## Cytochrome c oxidase assembly factor 3 homolog, mitochondrial (COA3) in Homo sapiens [Q9Y2R0] (entries 1 to 238 of 714)

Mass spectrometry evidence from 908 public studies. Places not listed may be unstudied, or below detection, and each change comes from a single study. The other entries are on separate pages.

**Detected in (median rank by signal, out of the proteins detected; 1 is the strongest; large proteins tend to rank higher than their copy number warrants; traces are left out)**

- Merkel cell carcinoma xenograft tumor (Homo sapiens with Mus musculus): rank 670 of 11000 (1 study)
- interventricular septum: rank 610 of 5400 (1 study)
- kidney tubules: rank 590 of 5000 (1 study)
- occipital artery: rank 540 of 4200 (1 study)
- temporal artery: rank 600 of 4200 (1 study)
- prostate tumor orthograft (Homo sapiens with Mus musculus): rank 500 of 3000 (1 study)
- left ventricle myocardium: rank 500 of 2800 (1 study)
- jejunal enterocytes: rank 800 of 6200 (1 study)
- adrenal gland: rank 820 of 6300 (3 studies, 430 to 940)
- intrahepatic cholangiocarcinoma cell lines: rank 540 of 2700 (1 study)
- C3A cells: rank 640 of 3400 (1 study)
- jejunal mucosa: rank 900 of 6400 (1 study)
- rectal cancer: rank 720 of 4000 (1 study)
- colon goblet cells: rank 960 of 6800 (1 study)
- differentiated neural progenitor cells: rank 920 of 5900 (1 study)
- OV231 cells: rank 1000 of 7200 (1 study)
- induced hepatocytes: rank 950 of 5900 (1 study)
- A549-ACE2 cells (Homo sapiens with Severe acute respiratory syndrome-related coronavirus): rank 970 of 5700 (1 study)
- left ventricle: rank 920 of 5000 (5 studies, 660 to 1200)
- telencephalic organoids: rank 1000 of 5900 (1 study)
- colon organoids: rank 1100 of 7500 (1 study)
- glioma stem cells: rank 1100 of 7000 (3 studies, 940 to 3000)
- LX-2 cells: rank 1200 of 7300 (2 studies, 250 to 2000)
- right atrial appendage: rank 850 of 3900 (1 study)
- MFM223 and MDA-MB-231 cells: rank 1100 of 6900 (1 study)
- JHOC-5 cells: rank 1100 of 6900 (2 studies, 830 to 1400)
- Flp-In T-REx 293 cells: rank 1300 of 8300 (1 study)
- KM12C cells: rank 1200 of 6800 (1 study)
- lung adenocarcinoma cells: rank 1200 of 7100 (2 studies, 800 to 1600)
- pancreatic ductal adenocarcinoma xenograft (Homo sapiens with Mus musculus): rank 750 of 2800 (1 study)
- occipital cortex: rank 880 of 3800 (1 study)
- left atrium: rank 1000 of 5300 (1 study)
- neurons: rank 1100 of 5800 (1 study)
- jejunal enteroids: rank 1200 of 6700 (1 study)
- MKN45 cells: rank 730 of 2400 (1 study)
- frontal cortex: rank 970 of 4100 (3 studies, 870 to 3900)
- heart: rank 910 of 3500 (4 studies, 340 to 1400)
- CD4+ T cells: rank 1300 of 7700 (3 studies, 710 to 3500)
- perirhinal cortex: rank 1100 of 4900 (1 study)
- right atrium: rank 1100 of 5200 (2 studies, 1000 to 1300)
- CD4+ CAR-T cells: rank 1100 of 5100 (1 study)
- HCC1937 cells: rank 1000 of 4100 (1 study)
- skin organoid epidermis: rank 1400 of 7100 (1 study)
- iPSC-derived dopaminergic neurons: rank 1500 of 8800 (1 study)
- IMR-90 cells: rank 1400 of 7500 (1 study)
- Huh7 cells (Homo sapiens with MERS coronavirus): rank 1400 of 6900 (1 study)
- CuFi-5 cells: rank 1000 of 3700 (1 study)
- U-87 MG cells: rank 1400 of 7400 (3 studies, 1300 to 2300)
- CA1 region of hippocampus: rank 1200 of 5300 (1 study)
- double-positive cells: rank 1300 of 5800 (1 study)
- HepaRG cells: rank 790 of 2200 (2 studies, 680 to 900)
- SCC-25 cells: rank 960 of 3300 (1 study)
- colon: rank 1100 of 4300 (5 studies, 890 to 1700)
- liver sinusoidal endothelial cells: rank 1400 of 6800 (1 study)
- kidney: rank 920 of 3000 (7 studies, 550 to 1500)
- PEO1 cells: rank 1400 of 6300 (1 study)
- duodenum: rank 660 of 1500 (1 study)
- RH36 cells: rank 1100 of 4300 (1 study)
- colorectal cancer organoids: rank 1400 of 6300 (2 studies)
- OE33 cells: rank 1300 of 5500 (1 study)
- HSC-6 cells: rank 1000 of 3200 (1 study)
- transplanted colon organoids: rank 1200 of 4700 (1 study)
- leukemic stem/progenitor cells: rank 1600 of 7800 (1 study)
- substantia nigra: rank 1300 of 5000 (2 studies, 1100 to 1500)
- hepatocytes: rank 1100 of 3500 (7 studies, 560 to 2200)
- iPSC-derived cardiomyocytes: rank 1200 of 4600 (6 studies, 610 to 2200)
- cardiac organoids: rank 1300 of 5200 (2 studies, 1200 to 1400)
- HEK293T cells (Homo sapiens with Human immunodeficiency virus 2): rank 530 of 820 (1 study)
- lung endothelial cells: rank 1700 of 8500 (1 study)
- ascending colon: rank 880 of 2300 (1 study)
- Ishikawa cells: rank 1500 of 6800 (1 study)
- aortic endothelial cells: rank 1700 of 8600 (1 study)
- primary hepatocytes: rank 1400 of 5400 (2 studies, 1300 to 1400)
- H1944 cells: rank 970 of 2700 (1 study)
- Huh7 xenograft tumor (Homo sapiens with Mus musculus): rank 1300 of 4400 (1 study)
- Huh7 cells: rank 1600 of 7200 (11 studies, middle half 1400 to 2200)
- temporal lobe: rank 1200 of 3800 (1 study)
- EBC-1 cells: rank 1600 of 7100 (1 study)
- cardiac endothelial cells: rank 1700 of 8400 (1 study)
- soleus muscle: rank 1300 of 4700 (2 studies, 1100 to 1500)
- SiHa cells (Homo sapiens with Human papillomavirus type 16): rank 1200 of 3900 (1 study)
- liver endothelial cells: rank 1800 of 8400 (1 study)
- KMS-34 cells: rank 1300 of 4700 (1 study)
- kidney tubulointerstitium: rank 1600 of 6800 (1 study)
- cultured cancer cells: rank 1800 of 8300 (1 study)
- NCI-H1975 cells: rank 1700 of 7900 (1 study)
- KM12SM cells: rank 1600 of 6700 (1 study)
- HepG2 cells: rank 1600 of 6700 (17 studies, middle half 1300 to 2200)
- T-REx-293 cells: rank 1600 of 7100 (2 studies, 1500 to 1800)
- small intestine epithelium: rank 590 of 890 (1 study)
- endothelial colony forming cells: rank 1800 of 8300 (1 study)
- 143B cells: rank 1300 of 4500 (1 study)
- entorhinal cortex: rank 1400 of 4800 (1 study)
- kidney endothelial cells: rank 1800 of 8500 (1 study)
- anterior lens capsule: rank 1500 of 5500 (1 study)
- SW480 cells: rank 1700 of 6900 (7 studies, 820 to 2600)
- HEK293 cells: rank 1600 of 6200 (42 studies, middle half 1200 to 2000)
- BLM cells: rank 1800 of 7700 (1 study)
- HEK293 Flp-In cells: rank 1900 of 8400 (1 study)
- heart left ventricle: rank 1300 of 4300 (4 studies, 980 to 1800)
- 293T cells (Homo sapiens with Severe acute respiratory syndrome coronavirus 2): rank 1800 of 7600 (1 study)
- A549 cells: rank 1600 of 6300 (27 studies, middle half 1100 to 2700)
- RD cells: rank 1800 of 7700 (2 studies, 1300 to 2400)
- myocardium: rank 1100 of 2800 (1 study)
- TT cells: rank 1900 of 8100 (1 study)
- exocrine pancreas: rank 1600 of 5800 (2 studies, 1500 to 1600)
- frontal lobe: rank 1100 of 3000 (1 study)
- THP-1 macrophages: rank 1600 of 5500 (4 studies, 960 to 2700)
- OMM2.5 cells: rank 1200 of 3400 (1 study)
- cerebral cortex: rank 1400 of 4600 (4 studies, 1300 to 1900)
- mobilized peripheral blood CD34+ cells: rank 1900 of 8300 (1 study)
- Huh1 cells: rank 1600 of 5900 (2 studies, 930 to 2300)
- brain endothelial cells: rank 2000 of 8500 (1 study)
- metastatic tumor: rank 970 of 2100 (1 study)
- CD8+ CAR-T cells: rank 1700 of 6400 (1 study)
- iPSC-derived midbrain dopaminergic neurons: rank 1800 of 6800 (2 studies, 1400 to 2100)
- iPSC-derived microglia: rank 1500 of 5000 (2 studies, 1500 to 1600)
- esophageal epithelium: rank 1100 of 2500 (1 study)
- RMG-1 cells: rank 1100 of 2500 (1 study)
- hepatic stellate cells: rank 1700 of 6400 (1 study)
- WM239A cells: rank 1800 of 7200 (1 study)
- RPMI-8226 cells: rank 1700 of 6200 (2 studies, 1400 to 2000)
- MNT-1 cells: rank 1600 of 5800 (2 studies, 1200 to 2100)
- neural stem cells: rank 2000 of 8400 (2 studies, 1500 to 2500)
- prostate: rank 1500 of 4700 (2 studies, 1300 to 1700)
- enteroids: rank 1700 of 6300 (1 study)
- NUGC-4 cells: rank 1100 of 2300 (1 study)
- hepatic progenitor cells: rank 1300 of 3400 (1 study)
- hepatocyte spheroids: rank 1200 of 3200 (3 studies, 1000 to 1700)
- amniotic fluid cells: rank 1100 of 2700 (1 study)
- blood outgrowth endothelial cells: rank 2000 of 8300 (1 study)
- AMO-1 cells: rank 1600 of 5300 (1 study)
- gastric cancer cell lines: rank 2000 of 7500 (1 study)
- VL-17A cells: rank 1800 of 6100 (1 study)
- prostate cancer organoids: rank 1900 of 7100 (1 study)
- parietal cortex: rank 1400 of 3700 (1 study)
- pancreas: rank 1800 of 6200 (3 studies, 1700 to 2100)
- pancreatic neuroendocrine neoplasm: rank 1900 of 7000 (1 study)
- valve interstitial cells: rank 2000 of 7600 (1 study)
- HSMM-C3 cells: rank 1500 of 4100 (1 study)
- proximal colon: rank 900 of 1600 (1 study)
- SW1463 cells: rank 2100 of 8600 (1 study)
- HEK293A cells: rank 1500 of 4400 (1 study)
- EA.hy926 cells: rank 2100 of 7900 (2 studies, 1100 to 3000)
- H1299 cells: rank 2000 of 7500 (2 studies, 1800 to 2200)
- A431 cells: rank 2100 of 7900 (3 studies, 660 to 2500)
- melanoma tumor: rank 1200 of 2700 (1 study)
- AsPC-1 cells: rank 1900 of 6700 (1 study)
- SK-MEL-28 cells: rank 2000 of 7000 (2 studies, 1700 to 2200)
- SK-MEL-2 cells: rank 1900 of 6600 (1 study)
- NCI-H23 cells: rank 1800 of 6100 (2 studies, 1500 to 2200)
- SKOV3-IP1 cells: rank 1900 of 6300 (1 study)
- embryonic stem cells: rank 2100 of 8100 (4 studies, 1300 to 4700)
- A549 cells (Homo sapiens with Influenza A virus): rank 2000 of 7100 (4 studies, 1200 to 2600)
- neural progenitor cells: rank 2000 of 7300 (3 studies, 1200 to 3100)
- bronchoalveolar lavage fluid: rank 1600 of 4600 (1 study)
- SK-MEL-147 cells: rank 2100 of 8000 (1 study)
- adipocytes: rank 1500 of 3700 (2 studies, 1100 to 1900)
- HMC3 cells: rank 2200 of 8100 (2 studies, 1300 to 3000)
- distal colon: rank 950 of 1600 (1 study)
- germinal vesicle oocytes: rank 1900 of 6000 (1 study)
- Huh-7 Lunet cells: rank 1300 of 2700 (1 study)
- A549 cells (Homo sapiens with Severe acute respiratory syndrome coronavirus 2): rank 1600 of 4500 (3 studies, 1300 to 3200)
- skeletal muscle fibers: rank 1100 of 2200 (5 studies, 690 to 1600)
- liver: rank 1700 of 4800 (18 studies, middle half 1300 to 2000)
- HEK293T cells (Homo sapiens with Severe acute respiratory syndrome coronavirus 2): rank 1800 of 5200 (1 study)
- AGS cells: rank 1800 of 5300 (3 studies, 1500 to 4300)
- ERα-CALUX cells: rank 1700 of 4700 (1 study)
- 22Rv1 cells: rank 1800 of 5200 (7 studies, 1300 to 3400)
- OV81.2 cells: rank 2100 of 7200 (1 study)
- THP-1 cells (Homo sapiens with Semliki Forest virus): rank 1700 of 4900 (1 study)
- AML cells: rank 1900 of 5800 (4 studies, 1400 to 2200)
- HEL cells: rank 1800 of 5500 (1 study)
- cancer cell lines: rank 2100 of 7300 (1 study)
- MEG-01 cells: rank 2100 of 7300 (2 studies, 1900 to 2300)
- LNCaP cells: rank 2000 of 6300 (5 studies, 1300 to 3500)
- podocytes: rank 1300 of 2700 (2 studies, 1200 to 1400)
- colorectal tumor: rank 2000 of 6100 (3 studies, 1600 to 2100)
- bone marrow: rank 1600 of 3800 (2 studies, 840 to 2300)
- intestinal organoid monolayers (Homo sapiens with microbial community): rank 2000 of 6300 (1 study)
- left atrial appendage: rank 1200 of 2200 (1 study)
- THP-1 cells: rank 1900 of 5900 (10 studies, middle half 1700 to 2500)
- gingival fibroblasts (Homo sapiens with Human alphaherpesvirus 1): rank 1800 of 5200 (1 study)
- glioblastoma cells: rank 2100 of 6800 (4 studies, 1900 to 3400)
- cerebral organoids: rank 2100 of 6800 (5 studies, 1600 to 3800)
- MCF10A cells: rank 2000 of 6300 (7 studies, 820 to 4300)
- iPSC-derived cardiomyocyte differentiation culture: rank 1700 of 4400 (1 study)
- SW1990 cells: rank 2100 of 7000 (1 study)
- KM12 cells: rank 2100 of 6700 (1 study)
- Calu-3 cells: rank 2200 of 7400 (2 studies, 1600 to 2700)
- esophagus: rank 1700 of 4600 (4 studies, 1200 to 2000)
- ovarian tumor: rank 2200 of 7300 (3 studies, 1800 to 2800)
- head and neck squamous cell carcinoma tumor: rank 2400 of 9200 (1 study)
- kidney cortex: rank 1700 of 4600 (2 studies, 910 to 2600)
- terminal ileum: rank 1000 of 1500 (1 study)
- A375R cells: rank 1900 of 5600 (1 study)
- T47D cells: rank 1600 of 3800 (5 studies, 640 to 2600)
- thyroid: rank 1100 of 1900 (1 study)
- prostate cancer cells: rank 2200 of 7100 (3 studies, 770 to 2400)
- prefrontal cortex: rank 2400 of 8500 (1 study)
- brain: rank 1800 of 4900 (4 studies, 1500 to 2400)
- aortic smooth muscle cells: rank 1900 of 5300 (1 study)
- HPAF-II cells: rank 1500 of 3400 (2 studies, 440 to 2600)
- AC16 cells: rank 2100 of 6500 (2 studies, 1800 to 2400)
- EGI-1 cells: rank 2000 of 5800 (1 study)
- glioblastoma stem cells: rank 1400 of 2900 (2 studies, 1100 to 1700)
- pluripotent stem cells: rank 2000 of 5600 (1 study)
- temporal cortex: rank 1900 of 5300 (1 study)
- skeletal muscle: rank 1400 of 2700 (9 studies, middle half 1000 to 1700)
- peripheral blood AML blasts: rank 2000 of 5500 (1 study)
- SK-MEL-239 cells: rank 1800 of 4700 (1 study)
- pericytes (Homo sapiens with Severe acute respiratory syndrome coronavirus 2): rank 2100 of 6500 (1 study)
- 293T cells: rank 1900 of 5400 (2 studies, 1800 to 2100)
- U251 cells: rank 2000 of 5400 (3 studies, 1900 to 2500)
- lung airway cells: rank 1000 of 1500 (1 study)
- QBI-293 cells: rank 2200 of 7000 (1 study)
- 2-cell embryo: rank 2100 of 6100 (1 study)
- Huh7 cells (Homo sapiens with Severe acute respiratory syndrome coronavirus 2): rank 2100 of 5900 (2 studies, 1900 to 2200)
- diffuse intrinsic pontine glioma cells: rank 1600 of 3300 (1 study)
- colorectal adenoma: rank 1900 of 5200 (2 studies, 1500 to 2300)
- Huh7 cells (Homo sapiens with SARS coronavirus): rank 2200 of 6500 (1 study)
- exocrine pancreas parenchyma: rank 2100 of 5900 (1 study)
- cerebellum: rank 1700 of 3800 (3 studies, 1300 to 1900)
- OVCAR-3 cells: rank 2500 of 8700 (2 studies, 2100 to 3000)
- WM-266-4 cells: rank 1400 of 2500 (1 study)
- muscle-tendon tissue: rank 1500 of 3000 (1 study)
- SK-N-SH cells (Homo sapiens with Severe acute respiratory syndrome coronavirus 2): rank 1900 of 4600 (1 study)
- iPSC-derived macrophages: rank 2200 of 6400 (2 studies)
- PNT1A cells: rank 2000 of 5300 (1 study)
- monocyte-derived macrophages: rank 2100 of 5700 (7 studies, 1600 to 3000)
- myotubes: rank 1700 of 3700 (2 studies, 1300 to 2000)
- induced neurons: rank 2400 of 7600 (3 studies, 2000 to 2900)
- glioblastoma primary cells: rank 1500 of 3200 (1 study)
- stem cell-derived islets: rank 1900 of 4700 (1 study)
- KYSE-270 cells: rank 2500 of 8300 (1 study)
- sensorimotor cortex: rank 1600 of 3200 (1 study)
- MCF-7 cells: rank 2200 of 6500 (18 studies, middle half 1400 to 2900)
- N/TERT-1 keratinocytes: rank 2300 of 6900 (1 study)